## Pseudomonas putida typA, Large ribosomal subunit assembly factor BipA [Q88CY5]

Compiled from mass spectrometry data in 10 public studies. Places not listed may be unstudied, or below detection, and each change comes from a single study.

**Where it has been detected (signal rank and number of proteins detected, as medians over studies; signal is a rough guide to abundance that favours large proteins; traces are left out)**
cultured cells; no. 160 of 2100 (10 studies, middle half 140 to 220)

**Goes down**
Pseudomonas putida KT2440 CRISPRi strains engineered for isoprenol production; CRISPRi PP_0368+PP_0812+PP_0813+PP_0815 vs control strain: 1.5× (n=3)
Pseudomonas putida KT2440 CRISPRi strains engineered for isoprenol production; CRISPRi PP_0813+PP_0814+PP_0815 vs control strain: 2× (n=3)
Pseudomonas putida KT2440 CRISPRi strains engineered for isoprenol production; CRISPRi PP_0814+PP_0815+PP_1506 vs control strain: 1.9× (n=3)
Pseudomonas putida KT2440 cells in early exponential growth; 30 mM NaF vs no NaF in PP_3125 deletion: 2.1× (n=3)
Pseudomonas putida KT2440 cells in early exponential growth; 0.2 mM NaF vs no NaF in crcB deletion: 1.7× (n=3)